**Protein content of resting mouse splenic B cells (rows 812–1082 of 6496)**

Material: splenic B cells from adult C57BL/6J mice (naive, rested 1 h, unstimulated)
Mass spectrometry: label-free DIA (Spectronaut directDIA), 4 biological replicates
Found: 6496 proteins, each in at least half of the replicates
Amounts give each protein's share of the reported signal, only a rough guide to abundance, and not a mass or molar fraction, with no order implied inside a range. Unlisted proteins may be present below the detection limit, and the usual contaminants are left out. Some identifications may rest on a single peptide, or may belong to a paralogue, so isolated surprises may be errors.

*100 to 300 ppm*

| gene | description |
| --- | --- |
| Aars1 | Alanine--tRNA ligase, cytoplasmic |
| Acaa1a | 3-ketoacyl-CoA thiolase A, peroxisomal |
| Acadm | Medium-chain specific acyl-CoA dehydrogenase, mitochondrial |
| Acads | Short-chain specific acyl-CoA dehydrogenase, mitochondrial |
| Acadvl | Very long-chain specific acyl-CoA dehydrogenase, mitochondrial |
| Acap1 | Arf-GAP with coiled-coil, ANK repeat and PH domain-containing protein 1 |
| Actbl2 | Beta-actin-like protein 2 |
| Ahctf1 | Protein ELYS |
| Ak3 | GTP:AMP phosphotransferase AK3, mitochondrial |
| Akap12 | A-kinase anchor protein 12 |
| Aldh18a1 | Delta-1-pyrroline-5-carboxylate synthase |
| Aldh3a2 | Aldehyde dehydrogenase family 3 member A2 |
| Ankrd44 | Serine/threonine-protein phosphatase 6 regulatory ankyrin repeat subunit B |
| Ap2b1 | AP-2 complex subunit beta |
| Ap2m1 | AP-2 complex subunit mu |
| Aqr | RNA helicase aquarius |
| Arhgap30 | Rho GTPase-activating protein 30 |
| Arhgef2 | Rho guanine nucleotide exchange factor 2 |
| Arpc5l | Actin-related protein 2/3 complex subunit 5-like protein |
| Atad3a | ATPase family AAA domain-containing protein 3A |
| Atp13a1 | Endoplasmic reticulum transmembrane helix translocase |
| Atrx | Transcriptional regulator ATRX |
| Baz1a | Bromodomain adjacent to zinc finger domain protein 1A |
| Bin2 | Bridging integrator 2 |
| Bptf | E9Q6Bromodomain PHD finger transcription factor |
| Cacybp | Calcyclin-binding protein |
| Camk2d | Calcium/calmodulin-dependent protein kinase type II subunit delta |
| Cbx1 | Chromobox protein homolog 1 |
| Cbx5 | Chromobox protein homolog 5 |
| Cd2ap | CD2-associated protein |
| Cd38 | ADP-ribosyl cyclase/cyclic ADP-ribose hydrolase 1 |
| Cdc37 | Hsp90 co-chaperone Cdc37 |
| Cdc73 | Parafibromin |
| Cdk11b | Cyclin-dependent kinase 11B |
| Chd3 | B1DNA helicase |
| Cisd2 | CDGSH iron-sulfur domain-containing protein 2 |
| Cmtr1 | Cap-specific mRNA (nucleoside-2'-O-)-methyltransferase 1 |
| Cnn2 | Calponin-2 |
| Cpne1 | Copine-1 |
| Cpsf2 | Cleavage and polyadenylation specificity factor subunit 2 |
| Cpsf6 | Cleavage and polyadenylation specificity factor subunit 6 |
| Cpt1a | Carnitine O-palmitoyltransferase 1, liver isoform |
| Creb1 | Cyclic AMP-responsive element-binding protein 1 |
| Crip1 | Cysteine-rich protein 1 |
| Crlf3 | Cytokine receptor-like factor 3 |
| Csnk2a1 | Casein kinase II subunit alpha |
| Cstf1 | Cleavage stimulation factor subunit 1 |
| Cstf3 | Cleavage stimulation factor subunit 3 |
| Ctbp1 | C-terminal-binding protein 1 |
| Ctnnbl1 | Beta-catenin-like protein 1 |
| Cyfip1 | Cytoplasmic FMR1-interacting protein 1 |
| Dctn1 | Dynactin subunit 1 |
| Ddx42 | ATP-dependent RNA helicase DDX42 |
| Dhx16 | G3X8RNA helicase |
| Diaph1 | Protein diaphanous homolog 1 |
| Dido1 | Death-inducer obliterator 1 |
| Dnaja1 | DnaJ homolog subfamily A member 1 |
| Dnajc7 | DnaJ homolog subfamily C member 7 |
| Dnm1l | Dynamin-1-like protein |
| Dnpep | Aspartyl aminopeptidase |
| Dync1li1 | Cytoplasmic dynein 1 light intermediate chain 1 |
| Edc4 | Enhancer of mRNA-decapping protein 4 |
| Eea1 | Early endosome antigen 1 |
| Eefsec | Selenocysteine-specific elongation factor |
| Eif3e | Eukaryotic translation initiation factor 3 subunit E |
| Eif3i | Eukaryotic translation initiation factor 3 subunit I |
| Eif4g2 | Eukaryotic translation initiation factor 4 gamma 2 |
| Eif5b | Eukaryotic translation initiation factor 5B |
| Emd | Emerin |
| Epb41 | Protein 4.1 |
| Erap1 | Endoplasmic reticulum aminopeptidase 1 |
| Erp44 | Endoplasmic reticulum resident protein 44 |
| Etf1 | Eukaryotic peptide chain release factor subunit 1 |
| Fam107b | Protein FAM107B |
| Farsa | Phenylalanine--tRNA ligase alpha subunit |
| Fcrla | Fc receptor-like A |
| Fkbp3 | Peptidyl-prolyl cis-trans isomerase FKBP3 |
| Flii | Protein flightless-1 homolog |
| Frg1 | Protein FRG1 |
| Ftl1 | Ferritin light chain 1 |
| G6pdx | Glucose-6-phosphate 1-dehydrogenase X |
| Gabpa | GA-binding protein alpha chain |
| Gars1 | Glycine--tRNA ligase |
| Gga2 | ADP-ribosylation factor-binding protein GGA2 |
| Gimap1 | GTPase IMAP family member 1 |
| Gimap9 | GTPase IMAP family member 9 |
| Git2 | ARF GTPase-activating protein GIT2 |
| Gls | Glutaminase kidney isoform, mitochondrial |
| Gmps | GMP synthase [glutamine-hydrolyzing] |
| Grhpr | Glyoxylate reductase/hydroxypyruvate reductase |
| Gripap1 | GRIP1-associated protein 1 |
| Grk2 | Beta-adrenergic receptor kinase 1 |
| H2ac4/H2ac6/H2ac7/… | Histone H2A type 1-B |
| Hars1 | Histidine--tRNA ligase, cytoplasmic |
| Hdlbp | Vigilin |
| Hmgn2 | Non-histone chromosomal protein HMG-17 |
| Hmgn5 | High mobility group nucleosome-binding domain-containing protein 5 |
| Hmox2 | Heme oxygenase 2 |
| Hnrnpdl | Heterogeneous nuclear ribonucleoprotein D-like |
| Hsd17b12 | Very-long-chain 3-oxoacyl-CoA reductase |
| Huwe1 | E3 ubiquitin-protein ligase HUWE1 |
| Iars2 | Isoleucine--tRNA ligase, mitochondrial |
| Idh3g | Isocitrate dehydrogenase [NAD] subunit gamma 1, mitochondrial |
| Ikzf1 | DNA-binding protein Ikaros |
| Ipo5 | Importin-5 |
| Itgal | Integrin alpha-L |
| Itpr1 | Inositol 1,4,5-trisphosphate-gated calcium channel ITPR1 |
| Itsn2 | Intersectin-2 |
| Kif5b | Kinesin-1 heavy chain |
| Lactb | Serine beta-lactamase-like protein LACTB, mitochondrial |
| Lars1 | Leucine--tRNA ligase, cytoplasmic |
| Limd2 | LIM domain-containing protein 2 |
| Lman2 | Vesicular integral-membrane protein VIP36 |
| Lrba | Lipopolysaccharide-responsive and beige-like anchor protein |
| Lsm4 | U6 snRNA-associated Sm-like protein LSm4 |
| Luc7l3 | Luc7-like protein 3 |
| M6pr | Cation-dependent mannose-6-phosphate receptor |
| Map2k1 | Dual specificity mitogen-activated protein kinase kinase 1 |
| Map4 | Microtubule-associated protein 4 |
| Map4k1 | Mitogen-activated protein kinase kinase kinase kinase 1 |
| Mars1 | Methionine--tRNA ligase, cytoplasmic |
| Mat2a | S-adenosylmethionine synthase isoform type-2 |
| Mbnl1 | Muscleblind-like protein 1 |
| Mcm4 | DNA replication licensing factor MCM4 |
| Mcm5 | DNA replication licensing factor MCM5 |
| Mcm7 | DNA replication licensing factor MCM7 |
| Mdn1 | A2Midasin |
| Me2 | NAD-dependent malic enzyme, mitochondrial |
| Mical1 | [F-actin]-monooxygenase MICAL1 |
| Mlec | Malectin |
| Mlxip | MLX-interacting protein |
| Morc3 | MORC family CW-type zinc finger protein 3 |
| Msh2 | DNA mismatch repair protein Msh2 |
| Msh6 | DNA mismatch repair protein Msh6 |
| Mtarc2 | Mitochondrial amidoxime reducing component 2 |
| Mtch2 | Mitochondrial carrier homolog 2 |
| Mvp | Major vault protein |
| Naa15 | N-alpha-acetyltransferase 15, NatA auxiliary subunit |
| Nans | N-acetylneuraminate-9-phosphate synthase |
| Nasp | Nuclear autoantigenic sperm protein |
| Nat10 | RNA cytidine acetyltransferase |
| Ncf2 | Neutrophil cytosol factor 2 |
| Ndufa9 | NADH dehydrogenase [ubiquinone] 1 alpha subcomplex subunit 9, mitochondrial |
| Ndufv1 | NADH dehydrogenase [ubiquinone] flavoprotein 1, mitochondrial |
| Nfkb2 | Nuclear factor NF-kappa-B p100 subunit |
| Nherf1 | Na(+)/H(+) exchange regulatory cofactor NHE-RF1 |
| Nhp2 | H/ACA ribonucleoprotein complex subunit 2 |
| Nolc1 | Nucleolar and coiled-body phosphoprotein 1 |
| Nrdc | Nardilysin |
| Nucks1 | Nuclear ubiquitous casein and cyclin-dependent kinase substrate 1 |
| Nudc | Nuclear migration protein nudC |
| Nudt21 | Cleavage and polyadenylation specificity factor subunit 5 |
| Nup133 | Nuclear pore complex protein Nup133 |
| Nup153 | Nuclear pore complex protein Nup153 |
| Nup155 | Nuclear pore complex protein Nup155 |
| Nxf1 | Nuclear RNA export factor 1 |
| Ogt | UDP-N-acetylglucosamine--peptide N-acetylglucosaminyltransferase 110 kDa subunit |
| Ola1 | Obg-like ATPase 1 |
| Opa1 | Dynamin-like GTPase OPA1, mitochondrial |
| Ostf1 | Osteoclast-stimulating factor 1 |
| Otub1 | Ubiquitin thioesterase OTUB1 |
| Pabpc4 | A3Polyadenylate-binding protein |
| Pbrm1 | Protein polybromo-1 |
| Pcnt | Pericentrin |
| Pdcd10 | Programmed cell death protein 10 |
| Pgap1 | GPI inositol-deacylase |
| Pgm1 | Phosphoglucomutase-1 |
| Phf5a | PHD finger-like domain-containing protein 5A |
| Phip | PH-interacting protein |
| Pitrm1 | Presequence protease, mitochondrial |
| Plrg1 | Pleiotropic regulator 1 |
| Poldip3 | Polymerase delta-interacting protein 3 |
| Ppa1 | Inorganic pyrophosphatase |
| Ppid | Peptidyl-prolyl cis-trans isomerase D |
| Ppil1 | Peptidyl-prolyl cis-trans isomerase-like 1 |
| Ppm1g | Protein phosphatase 1G |
| Ppp1ca | Serine/threonine-protein phosphatase PP1-alpha catalytic subunit |
| Ppp1r12a | Protein phosphatase 1 regulatory subunit 12A |
| Ppp1r18 | Phostensin |
| Ppp1r7 | Protein phosphatase 1 regulatory subunit 7 |
| Ppwd1 | Peptidylprolyl isomerase domain and WD repeat-containing protein 1 |
| Prpf3 | U4/U6 small nuclear ribonucleoprotein Prp3 |
| Prpf31 | U4/U6 small nuclear ribonucleoprotein Prp31 |
| Prpf4 | U4/U6 small nuclear ribonucleoprotein Prp4 |
| Prrc2c | Protein PRRC2C |
| Psmb4 | Proteasome subunit beta type-4 |
| Psmc6 | 26S proteasome regulatory subunit 10B |
| Psmd5 | 26S proteasome non-ATPase regulatory subunit 5 |
| Psme3 | Proteasome activator complex subunit 3 |
| Ptges3 | Prostaglandin E synthase 3 |
| Ptpa | Serine/threonine-protein phosphatase 2A activator |
| Q9D937 | Uncharacterized protein C11orf98 homolog |
| Qars1 | Glutamine--tRNA ligase |
| Rab10 | Ras-related protein Rab-10 |
| Rab2a | Ras-related protein Rab-2A |
| Rabep2 | Rab GTPase-binding effector protein 2 |
| Rad50 | DNA repair protein RAD50 |
| Rangap1 | Ran GTPase-activating protein 1 |
| Rap1b | Ras-related protein Rap-1b |
| Rasa3 | Ras GTPase-activating protein 3 |
| Rbm17 | Splicing factor 45 |
| Rnh1 | Ribonuclease inhibitor |
| Rnmt | mRNA cap guanine-N(7) methyltransferase |
| Rnps1 | RNA-binding protein with serine-rich domain 1 |
| Rpl21 | Large ribosomal subunit protein eL21 |
| Rpl32 | Large ribosomal subunit protein eL32 |
| Rpl34 | Large ribosomal subunit protein eL34 |
| Rpl35 | Large ribosomal subunit protein uL29 |
| Rpl38 | Large ribosomal subunit protein eL38 |
| Rps6ka3 | Ribosomal protein S6 kinase alpha-3 |
| Rrp12 | RRP12-like protein |
| RTRAF | RNA transcription, translation and transport factor protein |
| Sacm1l | Phosphatidylinositol-3-phosphatase SAC1 |
| Samm50 | Sorting and assembly machinery component 50 homolog |
| Scfd1 | Sec1 family domain-containing protein 1 |
| Sdhb | Succinate dehydrogenase [ubiquinone] iron-sulfur subunit, mitochondrial |
| Sec11a | Signal peptidase complex catalytic subunit SEC11A |
| Sec24c | G3Sec24 related gene family, member C (S. cerevisiae) |
| Sec61a1 | Protein transport protein Sec61 subunit alpha isoform 1 |
| Sec61a2 | Protein transport protein Sec61 subunit alpha isoform 2 |
| Sepsecs | O-phosphoseryl-tRNA(Sec) selenium transferase |
| Septin2 | Septin-2 |
| Sfxn3 | Sideroflexin-3 |
| Sgpl1 | Sphingosine-1-phosphate lyase 1 |
| Smarcd2 | SWI/SNF-related matrix-associated actin-dependent regulator of chromatin subfamily D member 2 |
| Smarce1 | SWI/SNF-related matrix-associated actin-dependent regulator of chromatin subfamily E member 1 |
| Snx3 | Sorting nexin-3 |
| Snx6 | Sorting nexin-6 |
| Sod2 | Superoxide dismutase [Mn], mitochondrial |
| Sorl1 | Sortilin-related receptor |
| Spcs2 | Signal peptidase complex subunit 2 |
| Srsf5 | Serine/arginine-rich splicing factor 5 |
| Srsf6 | Serine/arginine-rich splicing factor 6 |
| Ssr1 | Translocon-associated protein subunit alpha |
| Stag2 | Cohesin subunit SA-2 |
| Stat3 | Signal transducer and activator of transcription 3 |
| Strap | Serine-threonine kinase receptor-associated protein |
| Strbp | Spermatid perinuclear RNA-binding protein |
| Strn | Striatin |
| Stt3a | Dolichyl-diphosphooligosaccharide--protein glycosyltransferase subunit STT3A |
| Suclg1 | Succinate--CoA ligase [ADP/GDP-forming] subunit alpha, mitochondrial |
| Tars1 | Threonine--tRNA ligase 1, cytoplasmic |
| Thbs1 | Thrombospondin-1 |
| Them6 | Protein THEM6 |
| Thoc2 | THO complex subunit 2 |
| Thop1 | Thimet oligopeptidase |
| Timm44 | Mitochondrial import inner membrane translocase subunit TIM44 |
| Tmed10 | Transmembrane emp24 domain-containing protein 10 |
| Tmem43 | Transmembrane protein 43 |
| Tnpo1 | Transportin-1 |
| Tomm70 | Mitochondrial import receptor subunit TOM70 |
| Tpp2 | Tripeptidyl-peptidase 2 |
| Tpt1 | Translationally-controlled tumor protein |
| Trp53i11 | Tumor protein p53-inducible protein 11 |
| Tubb2a | Tubulin beta-2A chain |
| Txndc5 | Thioredoxin domain-containing protein 5 |
| Txnl1 | Thioredoxin-like protein 1 |
| Uba6 | Ubiquitin-like modifier-activating enzyme 6 |
| Ubr4 | E3 ubiquitin-protein ligase UBR4 |
| Ugp2 | UTP--glucose-1-phosphate uridylyltransferase |
| Usp14 | Ubiquitin carboxyl-terminal hydrolase 14 |
| Usp24 | Ubiquitin carboxyl-terminal hydrolase 24 |
| Usp9x | Ubiquitin carboxyl-terminal hydrolase 9X |
| Utp20 | Small subunit processome component 20 homolog |
| Vav1 | Proto-oncogene vav |
| Wbp11 | WW domain-binding protein 11 |
| Wipf1 | WAS/WASL-interacting protein family member 1 |
| Xab2 | Pre-mRNA-splicing factor SYF1 |
| Yars1 | Tyrosine--tRNA ligase, cytoplasmic |
| Ybx3 | Y-box-binding protein 3 |
| Znf207 | BUB3-interacting and GLEBS motif-containing protein ZNF207 |